Pseudomonas putida yhiI Translation-related protein [Q88CH5]

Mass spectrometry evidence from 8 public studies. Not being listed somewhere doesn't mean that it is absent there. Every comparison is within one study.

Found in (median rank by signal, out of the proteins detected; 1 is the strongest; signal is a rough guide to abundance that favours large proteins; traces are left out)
• cultured cells  no. 770 of 2100 (8 studies, middle half 460 to 860)

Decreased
• isoprenol vs no isoprenol, in Pseudomonas putida KT2440 strain HGL0496 cultured in M9 glucose medium: 6.1-fold (n=3)
• isoprenol vs no isoprenol, in Pseudomonas putida KT2440 strain HGL0500 cultured in M9 glucose medium: 20-fold (n=3)
• CRISPRi PP_0368+PP_0751+PP_4189 vs control strain, in Pseudomonas putida KT2440 CRISPRi strains engineered for isoprenol production: 1.6-fold (n=3)
• CRISPRi PP_0751+PP_0814+PP_4189 vs control strain, in Pseudomonas putida KT2440 CRISPRi strains engineered for isoprenol production: 1.6-fold (n=3)
• CRISPRi PP_0751+PP_4191 vs control strain, in Pseudomonas putida KT2440 CRISPRi strains engineered for isoprenol production: 1.5-fold (n=3)